# Xenopus laevis tp53bp1 (p53-binding protein 1) [Q98U15]

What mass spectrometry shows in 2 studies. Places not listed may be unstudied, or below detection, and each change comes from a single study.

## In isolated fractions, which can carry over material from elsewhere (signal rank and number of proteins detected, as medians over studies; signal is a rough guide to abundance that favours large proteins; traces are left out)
egg extract, chromatin	no. 190 of 1100 (2 studies, 150 to 230)

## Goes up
UV-C (2000 J/m2) treated vs untreated sperm chromatin, both in mock-depleted extract — chromatin-bound proteins from sperm chromatin incubated in Xenopus laevis egg extract — 2.2-fold (n=4)
Polk depletion vs mock depletion, on UV-C treated sperm chromatin — chromatin-bound proteins from sperm chromatin incubated in Xenopus laevis egg extract — 4.4-fold (n=4)
Rev1 depletion vs mock depletion, on UV-C treated sperm chromatin — chromatin-bound proteins from sperm chromatin incubated in Xenopus laevis egg extract — 2.6-fold (n=4)